**npl (N-acetylneuraminate lyase), Danio rerio**

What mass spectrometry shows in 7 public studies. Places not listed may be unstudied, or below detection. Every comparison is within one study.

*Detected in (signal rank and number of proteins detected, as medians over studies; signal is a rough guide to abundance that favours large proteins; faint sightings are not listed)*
- retina; no. 620 of 1300 (1 study)
- liver; no. 1300 of 5200 (1 study)
- sperm; no. 1400 of 4700 (1 study)
- testis; no. 750 of 1100 (1 study)
- embryo; no. 2800 of 7700 (1 study)
- PAC2 cells; no. 3300 of 6400 (1 study)
- larval trunk; no. 3600 of 5700 (1 study)

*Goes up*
- zebrafish PAC2 embryonic cell line cultured cells | day 14 (stationary phase) vs day 8 (exponential phase) | 1.6x (n=4)
- zebrafish PAC2 embryonic cell line cultured cells | day 28 (late stationary phase) vs day 4 (early exponential phase) | 2.1x (n=3)
- zebrafish PAC2 embryonic cell line cultured cells | day 18 (early stationary phase) vs day 7 (mid-exponential phase) | 2.1x (n=3)